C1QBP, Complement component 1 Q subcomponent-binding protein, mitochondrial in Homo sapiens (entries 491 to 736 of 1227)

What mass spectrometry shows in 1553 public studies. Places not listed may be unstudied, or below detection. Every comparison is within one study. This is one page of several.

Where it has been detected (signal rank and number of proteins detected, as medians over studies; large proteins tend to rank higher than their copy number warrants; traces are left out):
dorsolateral prefrontal cortex  rank 570 of 2800 (1 study)
naive pluripotent stem cells  rank 700 of 4300 (1 study)
iPSC-derived retinal pigment epithelium  rank 930 of 7600 (1 study)
SNU-387 cells  rank 850 of 6300 (2 studies, 810 to 900)
H292 cells  rank 440 of 1700 (1 study)
dermal microvascular endothelial cells  rank 880 of 6700 (2 studies, 480 to 1300)
UMRC-2 cells  rank 530 of 2400 (1 study)
monocytes  rank 590 of 2900 (4 studies, 510 to 780)
type 1 skeletal muscle fibers  rank 480 of 1900 (1 study)
SW1710 cells  rank 550 of 2500 (1 study)
platelets  rank 620 of 3100 (7 studies, 310 to 2300)
lung tumor  rank 760 of 4700 (5 studies, 260 to 1400)
tonsil  rank 660 of 3600 (2 studies, 370 to 950)
cerebellar cortex  rank 430 of 1500 (1 study)
olfactory bulb  rank 610 of 3000 (2 studies, 510 to 720)
neuroblastoma cells  rank 580 of 2700 (2 studies, 110 to 1000)
frontal cortex  rank 660 of 3500 (6 studies, 630 to 1600)
IGROV1 cells  rank 810 of 5200 (1 study)
ovarian tumor  rank 960 of 7300 (3 studies, 440 to 1500)
olfactory mucosa  rank 650 of 3300 (1 study)
colon  rank 740 of 4300 (6 studies, 400 to 1800)
epiretinal membrane  rank 380 of 1200 (1 study)
Huh7 cells (Homo sapiens with Severe acute respiratory syndrome coronavirus 2)  rank 870 of 5900 (2 studies, 720 to 1000)
lymphoblastoid cells  rank 680 of 3600 (2 studies, 390 to 980)
THP-1 macrophages (Homo sapiens with Vaccinia virus)  rank 970 of 7200 (1 study)
THP-1 macrophages  rank 720 of 4000 (10 studies, middle half 490 to 1100)
MOLT-4 cells  rank 860 of 5600 (2 studies, 340 to 1400)
colorectal adenoma  rank 830 of 5200 (2 studies)
dermal fibroblasts  rank 840 of 5300 (10 studies, middle half 540 to 980)
CD34+ hematopoietic stem/progenitor cells  rank 960 of 7000 (1 study)
ileal surface epithelium  rank 380 of 1100 (1 study)
hepatocytes  rank 690 of 3500 (7 studies, 380 to 1000)
VM-Cub-1 cells  rank 570 of 2400 (1 study)
embryonic stem cells  rank 980 of 7100 (6 studies, 220 to 1800)
hair shaft  rank 240 of 440 (1 study)
bladder cancer cell lines  rank 820 of 4900 (1 study)
GSC456 glioblastoma stem cells  rank 980 of 7000 (1 study)
liver sinusoidal endothelial cells  rank 970 of 6800 (1 study)
BxPC-3 cells  rank 570 of 2400 (1 study)
H4 cells  rank 840 of 5100 (1 study)
Caco-2 cells (Homo sapiens with Severe acute respiratory syndrome coronavirus 2)  rank 840 of 5100 (4 studies, 190 to 1100)
trophoblast stem cells  rank 850 of 5200 (2 studies, 740 to 970)
retina  rank 760 of 4100 (2 studies, 740 to 770)
chronic lymphocytic leukemia cells  rank 730 of 3800 (3 studies, 690 to 850)
H1792 cells  rank 640 of 2900 (1 study)
SiHa cells  rank 450 of 1400 (1 study)
MDA-MB-231-LM2 cells  rank 890 of 5600 (1 study)
KCNR cells  rank 1100 of 8700 (1 study)
HFF-1 cells (Homo sapiens with Human betaherpesvirus 5)  rank 850 of 5100 (1 study)
trophectoderm stem cells  rank 650 of 3000 (1 study)
carotid atherosclerotic plaque  rank 790 of 4400 (1 study)
limbal epithelial stem cells  rank 760 of 4100 (1 study)
duodenum  rank 440 of 1300 (2 studies, 280 to 590)
adipose tissue mast cells  rank 650 of 3000 (1 study)
RH36 cells  rank 780 of 4300 (1 study)
cerebral cortex  rank 890 of 5500 (5 studies, 330 to 2300)
SiHa cells (Homo sapiens with Human papillomavirus type 16)  rank 760 of 3900 (1 study)
HBLAK cells  rank 600 of 2400 (1 study)
fibroblasts (Homo sapiens with human cytomegalovirus)  rank 990 of 6600 (1 study)
aortic smooth muscle cells  rank 880 of 5300 (1 study)
myospheres  rank 610 of 2500 (1 study)
iris  rank 640 of 2800 (1 study)
type 2 skeletal muscle fibers  rank 540 of 1900 (1 study)
epidermis  rank 560 of 2100 (4 studies, 480 to 720)
pancreatic islets  rank 890 of 5200 (2 studies, 490 to 1300)
skull  rank 880 of 5100 (1 study)
hippocampus  rank 790 of 4100 (3 studies, 250 to 910)
exocrine pancreas  rank 940 of 5800 (2 studies, 490 to 1400)
premotor cortex  rank 760 of 3700 (1 study)
skeletal muscle myotubes  rank 730 of 3400 (2 studies, 530 to 940)
placenta  rank 500 of 1600 (3 studies, 460 to 670)
oocytes  rank 550 of 1900 (1 study)
buccal epithelial cells  rank 260 of 440 (1 study)
bronchial epithelial cells  rank 850 of 4600 (2 studies, 250 to 1500)
RD cells  rank 1100 of 7700 (2 studies, 500 to 1700)
vertebral bone  rank 240 of 360 (1 study)
olfactory neuroepithelial cells  rank 680 of 2900 (1 study)
cerebellum  rank 780 of 3700 (5 studies, 620 to 2200)
HPAF-II cells  rank 660 of 2700 (3 studies, 450 to 1500)
liver  rank 880 of 4700 (21 studies, middle half 610 to 1100)
H1688 cells  rank 600 of 2200 (1 study)
cortical neurons  rank 600 of 2200 (1 study)
lentoid bodies  rank 1200 of 8700 (1 study)
SK-N-SH cells (Homo sapiens with Severe acute respiratory syndrome coronavirus 2)  rank 890 of 4600 (1 study)
KMS-34 cells  rank 890 of 4700 (1 study)
PANC-1 and stellate cell co-culture  rank 620 of 2200 (1 study)
skeletal muscle  rank 610 of 2100 (17 studies, middle half 420 to 780)
RKO cells  rank 960 of 5200 (9 studies, middle half 650 to 1300)
muscle-tendon tissue  rank 720 of 3000 (1 study)
sperm  rank 760 of 3300 (8 studies, middle half 350 to 870)
white matter  rank 600 of 2000 (6 studies, 370 to 1700)
CD4+CCR6+ T cells  rank 950 of 5000 (1 study)
urothelial tumor cells  rank 820 of 3700 (1 study)
CD4+ CAR-T cells  rank 970 of 5100 (1 study)
iPSC-derived neural stem cells (Homo sapiens with Dengue virus)  rank 530 of 1500 (1 study)
Capan-2 cells  rank 670 of 2400 (3 studies, 510 to 750)
medulloblastoma  rank 1200 of 7700 (2 studies, 600 to 1800)
ARPE-19 cells  rank 1100 of 6600 (2 studies, 1100 to 1200)
Mast97 cells  rank 1300 of 8700 (1 study)
skin tumor  rank 810 of 3500 (2 studies, 140 to 1500)
sputum  rank 650 of 2200 (2 studies, 580 to 720)
bone marrow stromal stem cells  rank 840 of 3700 (1 study)
coronary artery smooth muscle cells  rank 850 of 3800 (1 study)
right atrium  rank 1000 of 5200 (2 studies, 510 to 1500)
iPSC-derived neural stem cells  rank 540 of 1500 (1 study)
internal thoracic artery endothelial cells  rank 760 of 3000 (1 study)
HFF-1 cells (Homo sapiens with Monkeypox virus)  rank 770 of 3000 (1 study)
breast tumor  rank 890 of 4100 (7 studies, 360 to 1900)
SW1990 cells  rank 1200 of 7000 (1 study)
urothelial tumoroids  rank 860 of 3800 (1 study)
H9 embryonic stem cells  rank 950 of 4600 (1 study)
SCC13 cells  rank 930 of 4400 (1 study)
melanoma tumor  rank 740 of 2700 (1 study)
stem cell-derived cardiomyocyte aggregates  rank 890 of 4000 (1 study)
Caco-2 cells  rank 950 of 4500 (7 studies, 140 to 1800)
HFF-1 cells  rank 970 of 4700 (4 studies, 730 to 1500)
outer foreskin  rank 350 of 600 (1 study)
iPSC-derived neural stem cells (Homo sapiens with Zika virus)  rank 550 of 1500 (1 study)
macrophages  rank 880 of 3600 (2 studies, 780 to 970)
conventional CD4+ T cells  rank 800 of 3000 (1 study)
HPAC cells  rank 720 of 2400 (3 studies, 650 to 840)
MAST109 cells  rank 1400 of 8700 (1 study)
NB1 cells  rank 1300 of 8300 (2 studies, 290 to 2400)
regulatory T cells  rank 810 of 3100 (1 study)
pericytes (Homo sapiens with Severe acute respiratory syndrome coronavirus 2)  rank 1200 of 6500 (1 study)
blood platelets  rank 740 of 2600 (4 studies, 600 to 1200)
AMO-1 cells  rank 920 of 3900 (2 studies, 41 to 1800)
skin  rank 860 of 3400 (11 studies, middle half 600 to 1100)
pancreatic duct-like organoids  rank 1100 of 5200 (2 studies, 690 to 1400)
TIG-3 cells  rank 1200 of 6700 (1 study)
dermis  rank 740 of 2500 (2 studies, 690 to 790)
brain organoids (Homo sapiens with Oropouche virus)  rank 1100 of 5200 (1 study)
BJ fibroblasts  rank 740 of 2500 (1 study)
iPSC-derived neuronal cells  rank 1300 of 7600 (1 study)
UPMM2 cells  rank 820 of 3000 (1 study)
astrocytes (Homo sapiens with Human immunodeficiency virus 1 with Severe acute respiratory syndrome coronavirus 2)  rank 1100 of 5600 (1 study)
inner foreskin  rank 360 of 580 (1 study)
midbrain organoids  rank 990 of 4400 (2 studies, 400 to 1600)
CD3+ T cells  rank 840 of 3100 (1 study)
hepatocyte-like cells  rank 860 of 3300 (1 study)
bronchoalveolar lavage fluid  rank 1000 of 4600 (1 study)
92-1 cells  rank 820 of 2900 (1 study)
PL45 cells  rank 750 of 2500 (1 study)
neurons  rank 1200 of 5800 (1 study)
chorionic villus  rank 390 of 680 (1 study)
monocytes (Homo sapiens with Zika virus)  rank 830 of 2800 (1 study)
kidney cortex  rank 1100 of 4600 (2 studies, 440 to 1700)
astrocytes (Homo sapiens with Severe acute respiratory syndrome coronavirus 2)  rank 1200 of 5600 (1 study)
lung adenocarcinoma cells  rank 1300 of 7100 (2 studies, 570 to 2100)
mammary gland  rank 480 of 950 (1 study)
pancreatic tumor epithelium  rank 880 of 3200 (1 study)
UPMD2 cells  rank 880 of 3200 (1 study)
medulla-derived Silk-Ovarioids  rank 380 of 580 (1 study)
meningioma  rank 630 of 1600 (2 studies, 600 to 660)
RPTEC/TERT1 cells  rank 910 of 3300 (2 studies, 660 to 1200)
CaOV3 cells  rank 1100 of 5000 (1 study)
skin fibroblasts  rank 1000 of 4100 (9 studies, middle half 640 to 1200)
cortex-derived Silk-Ovarioids  rank 390 of 580 (1 study)
iPSC-derived dopaminergic neurons  rank 1500 of 8800 (1 study)
breast  rank 1100 of 4200 (4 studies, 780 to 1600)
AC16 cells (Homo sapiens with Severe acute respiratory syndrome coronavirus 2)  rank 1100 of 4400 (1 study)
prostate  rank 840 of 2500 (3 studies, 700 to 1000)
cardiac fibroblasts  rank 940 of 3200 (2 studies, 840 to 1000)
hepatic progenitor cells  rank 960 of 3400 (1 study)
H226 cells  rank 940 of 3100 (1 study)
CFPAC-1 cells  rank 780 of 2200 (2 studies, 740 to 830)
pelvis  rank 1200 of 5400 (1 study)
cortical organoids  rank 1200 of 4800 (5 studies, 220 to 2000)
meninges  rank 830 of 2400 (1 study)
CD8+ CAR-T cells  rank 1400 of 6400 (1 study)
articular chondrocytes  rank 1400 of 7200 (1 study)
mesenchymal stem cells  rank 1200 of 4800 (4 studies, 520 to 2300)
NIH:OVCAR-3 cells  rank 1200 of 4900 (1 study)
activated CD4+ T cells  rank 1000 of 3400 (1 study)
U1 cells (Homo sapiens with Human immunodeficiency virus 1)  rank 1400 of 6400 (1 study)
BT-549 cells  rank 1300 of 5900 (4 studies, 320 to 2100)
mitral valve  rank 950 of 3000 (1 study)
meibomian gland carcinoma cells  rank 1100 of 3800 (1 study)
hepatic stellate cells  rank 1400 of 6400 (1 study)
Hep3B2.1-7 cells  rank 1400 of 6600 (1 study)
induced regulatory T cells  rank 1000 of 3500 (1 study)
Panc 10.05 cells  rank 1300 of 5500 (1 study)
glomerulus  rank 960 of 2900 (2 studies, 770 to 1100)
SKOV3-IP1 cells  rank 1400 of 6300 (1 study)
pericytes (Homo sapiens with Human immunodeficiency virus 1 with Severe acute respiratory syndrome coronavirus 2)  rank 1500 of 6500 (1 study)
exocrine pancreas parenchyma  rank 900 of 2500 (1 study)
HFE145 cells  rank 890 of 2400 (1 study)
fibroblasts  rank 1400 of 5700 (6 studies, 520 to 4400)
occipital cortex  rank 1100 of 3800 (1 study)
BJ-5ta cells  rank 1500 of 6400 (1 study)
HK-2 cells (Homo sapiens with Severe acute respiratory syndrome coronavirus 2)  rank 1200 of 4300 (1 study)
tubulointerstitium  rank 660 of 1300 (1 study)
neutrophils  rank 1200 of 4100 (2 studies, 750 to 1600)
low-density neutrophils  rank 1100 of 3200 (1 study)
occipital artery  rank 1200 of 4200 (1 study)
LNCaP-abl cells  rank 800 of 1900 (1 study)
iPSC-derived astrocytes (Homo sapiens with JC polyomavirus)  rank 1600 of 7600 (1 study)
pancreas  rank 940 of 2600 (5 studies, 560 to 1300)
colon submucosa/wall  rank 1000 of 3000 (1 study)
pancreatic ductal adenocarcinoma xenograft (Homo sapiens with Mus musculus)  rank 990 of 2800 (1 study)
RT-112 cells  rank 960 of 2600 (1 study)
double-positive cells  rank 1400 of 5800 (1 study)
vertebral bone marrow  rank 530 of 760 (1 study)
HD-MB03 cells  rank 1300 of 4300 (2 studies, 55 to 2500)
intervertebral disc  rank 710 of 1400 (1 study)
amnion  rank 880 of 2100 (1 study)
SK-OV-3 cells  rank 1200 of 3900 (4 studies, 250 to 1800)
mural thrombus  rank 800 of 1700 (1 study)
bronchial epithelial cells (Homo sapiens with Severe acute respiratory syndrome-related coronavirus)  rank 1400 of 5400 (1 study)
embryoid bodies  rank 1600 of 7200 (1 study)
pancreatic tumor  rank 1400 of 5100 (4 studies, 830 to 1600)
coronary artery  rank 580 of 880 (1 study)
foreskin fibroblasts  rank 1100 of 3000 (3 studies, 800 to 2100)
MD55A3 cells  rank 1700 of 7700 (1 study)
melanoma  rank 1700 of 7300 (3 studies, 790 to 2600)
urothelial cells (Homo sapiens with BK polyomavirus)  rank 1700 of 7500 (1 study)
air-liquid interface bronchial epithelial cultures (Homo sapiens with Rhinovirus C)  rank 870 of 1900 (1 study)
pancreatic ductal adenocarcinoma cells  rank 750 of 1400 (1 study)
BPH1 cells  rank 790 of 1600 (1 study)
HFF cells infected with parasites (Toxoplasma gondii with Homo sapiens)  rank 1300 of 4000 (1 study)
sonicate fluid  rank 1000 of 2700 (1 study)
cultured adipocytes  rank 1600 of 6000 (1 study)
infrarenal aorta  rank 980 of 2300 (1 study)
aortic valve  rank 1200 of 3800 (1 study)
SW480 and SW620 cells  rank 1200 of 3700 (1 study)
medulloblastoma tumor  rank 1800 of 8300 (1 study)
astrocytes  rank 1400 of 4800 (2 studies)
urothelial cells  rank 1800 of 7500 (1 study)
glomeruli  rank 1300 of 3800 (2 studies, 1000 to 1500)
choroid plexus organoids  rank 1600 of 6300 (1 study)
podocytes  rank 1000 of 2400 (1 study)
thyroid  rank 940 of 2000 (2 studies, 890 to 990)
visceral adipose tissue  rank 990 of 2300 (3 studies, 870 to 1200)
Merkel cell carcinoma xenograft tumor (Homo sapiens with Mus musculus)  rank 2200 of 11000 (1 study)
esophagus  rank 1100 of 2800 (6 studies, 280 to 3100)
lymph node perfusate  rank 810 of 1500 (1 study)
LNCaP AI cells  rank 1700 of 6700 (1 study)
subcutaneous adipose tissue  rank 1200 of 3100 (4 studies, 850 to 1200)
OCI cells  rank 1100 of 2900 (1 study)
NCM460 cells  rank 790 of 1300 (1 study)
SGBS preadipocytes  rank 1100 of 2600 (1 study)
adipocytes  rank 1300 of 3700 (2 studies, 830 to 1800)
pericytes  rank 1700 of 6500 (1 study)
HFFF-TERT fibroblasts  rank 1800 of 6900 (2 studies, 1200 to 2300)
femoral artery  rank 1300 of 3600 (1 study)
786-O cells  rank 940 of 1900 (2 studies, 880 to 1000)